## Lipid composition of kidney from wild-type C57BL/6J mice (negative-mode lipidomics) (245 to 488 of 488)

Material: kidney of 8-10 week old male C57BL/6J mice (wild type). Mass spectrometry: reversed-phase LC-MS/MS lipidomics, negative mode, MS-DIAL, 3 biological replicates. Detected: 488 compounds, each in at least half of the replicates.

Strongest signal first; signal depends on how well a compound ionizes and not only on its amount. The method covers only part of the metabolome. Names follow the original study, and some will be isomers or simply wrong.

PI 18:1_22:6; SM 44:1;O2; PG 18:1_18:2; PE 20:0_20:4; PG 18:1_22:6; PG 18:0_22:6; PS 17:0_20:4; PC O-15:0/22:6; FA 23:0; LPI 16:0; PE O-20:1/22:6; Cer 18:1;O2/21:0; FA 22:2; PC 17:0_18:1; SM 18:1;O2/21:0; Cer 17:1;O2/16:0; PC O-16:1/16:0; FA 24:2; SM 18:0;O2/16:0; PI O-18:1/20:4; PE 17:0_22:6; PC 39:6; PE 18:0_22:1.
SM 33:1;O2; LPS 22:6; PC 18:1_20:1; PE 18:0_17:2; CL 38:4_38:4; PC 15:0_16:0; PG 16:0_18:0; LPI 22:6; CL 16:0_18:1_16:0_18:1; PI 17:0_22:6; SM 40:1;O3; SM 18:0;O2/22:0; PE 18:1_20:1; PE O-17:1/20:4; PE 24:0_20:4; HexCer 40:1;O3; PC 18:0_20:1; HexCer 18:2;O2/24:0; PE 16:0_16:0; PE O-16:1/16:1; PC 18:1_22:5; Cer 18:2;O2/26:1; PE 18:0_22:4.
PC 19:0_18:2; FA 22:3; LPS 18:1; FA 21:0; PC 18:1_24:1; HexCer 18:0;O2/22:0;O; HexCer 18:1;O2/16:0; LPE 20:5; PI 18:0_22:4; SM 32:1;O2; HexCer 18:0;O3/23:0;O; PC 40:5; PI 18:0_20:2; PC O-28:7/18:1; OxPE 16:0_22:6+2O; PG 18:2_18:2; PS 38:7; PS 20:4_20:4; LPC 17:0; PC O-16:1/18:1; PG 16:0_20:4; PC 17:0_18:2; FA 24:4.
PS 19:0_18:1; PE O-20:1_20:4; PE 16:0_16:1; PC 22:1_18:2; PS 17:0_22:6; PS 40:9; PI 19:0_20:4; CL 14:0_18:2_18:2_18:2; FA 21:1; PS 40:8; FA 19:2; SM 41:0;O3; SM 16:2;O2/27:0; PS 20:4_22:6; PS 16:0_16:0; PE O-18:3_20:5; PC O-14:1/22:6; PC 16:0_14:1; CL 32:2_36:3; HexCer 42:1;O2; CL 36:3_40:10; PS 17:0_18:2; HexCer 41:1;O2.
PE O-20:3/22:6; PE 17:1_20:4; SM 41:2;O2; FA 17:2; ASM 34:1;O2/16:0; Cer 18:2;O2/20:0; LPC O-18:1; Cer 18:0;O3/16:0; HexCer 18:1;O2/22:0; FA 16:3; Cer 18:2;O2/18:0; PC 16:0_17:1; PE 18:0_20:4;O4; PC 20:0_20:4; LPG 22:6; LPE O-18:3; Hex3Cer 42:1;O2; PI 18:1_22:5; PI O-44:12; PI 19:0_22:6; Cer 42:2;O3; PE O-18:1_20:1; SM 34:0;O3.
PS 18:0_20:5;O3; PE 16:1_18:2; PC O-16:1_18:2; CL 18:2_18:2_18:2_18:4; PE 18:1_24:1; PE O-14:1_20:4; Cer 18:1;O2/17:0; FA 26:1; PE 17:0_18:2; LPG 16:0; CL 40:8_40:8; Cer 16:1;O2/16:0; SM 41:1;O3; PI 18:0_17:1; PE 17:0_20:5; PI 16:1_18:2; PC O-18:0/16:0; CL 16:0_18:2_16:0_18:2; PG 20:4_22:6; HexCer 18:0;O3/24:1;O; FA 26:0; PE 20:0_20:5; HexCer 18:1;O2/24:1.
LPC 20:0; PC 39:0; PE 16:0_18:0; LPC 20:3; SM 34:1;O3; PI 33:1; PC 15:0_18:2; PC O-16:0/20:5; FA 16:4; OxPC 16:0_22:6+1O; OxPE 18:1_20:3+1O; Cer 18:0;O3/25:0; PE O-20:1_20:5; FA 25:0; PC 19:0_20:4; PE O-20:2/22:6; PC O-24:0/16:0; PS 42:8; PC 16:0_26:0; PC O-18:1_18:2; PE O-18:1_22:4; Cer 18:0;O3/20:0; LPC 19:0.
PC 19:0_22:6; PI O-18:1/22:6; PC O-16:1/20:5; Hex2Cer 42:3;O2; PE 20:2_22:6; PC 22:1_20:4; PE O-17:1/20:5; LPI 20:3; PC 17:1_22:6; HexCer 19:1;O3/20:0;O; LPS 18:2; PE O-20:4/22:6; HexCer 21:1;O2/17:1;O; LPE 17:0; PC O-26:1/22:6; PI 40:9; PG 18:0_18:0; PE 18:0_20:1; PE O-19:1/22:6; LPC 20:5; PC O-18:1/20:4; PC 20:1_22:6; OxPE 18:0_20:4+2O.
SM 42:4;O2; CL 38:7_38:7; SM 35:1;O2; PE O-18:4_22:6; OxPC 16:0_18:2+1O; PE O-15:1_20:4; LPI 18:1; PI O-18:0/20:4; PE O-18:0_22:5; PC O-20:0/20:1; LPC 20:1; PE O-17:1_18:2; SM 38:2;O2; LPE 20:1; OxPC 16:0_18:2+2O; Cer 18:1;O2/16:0;O; PC O-18:0/20:4; Cer 18:0;O3/24:2; LPE 22:5; PG 18:0_20:2; CL 34:3_36:5; PE 19:0_22:6; PG 20:5_22:6.
PE O-19:1_20:4; FA 26:5; HexCer 43:1;O2; GM3 34:1;O2; PG 16:0_22:5; PC 17:1_18:2; SM 52:3;O3; PI 18:2_22:6; PE 22:0_20:4; LPI 18:2; LPC 16:1; PE 19:0_18:2; PC 22:5_22:6; PI O-16:0/20:5; PG 16:0_16:1; PE 20:0_22:6; SM 42:2;O3; SM 38:0;O2; PI 39:5; OxPC 16:0_22:6+2O; FA 26:2; FAHFA 16:0/18:1; LPS 20:5.
PS 38:8; PI O-16:0/18:2; PC O-20:1/20:0; PE 17:1_18:2; LPC 20:2; beta-Muricholic acid; LPE 16:1; PE O-18:1_20:3; PE 19:0_20:5; PI 40:8; PE O-16:2_20:5; PS 20:5_22:6; LPI 20:5; Taurohyocholic acid.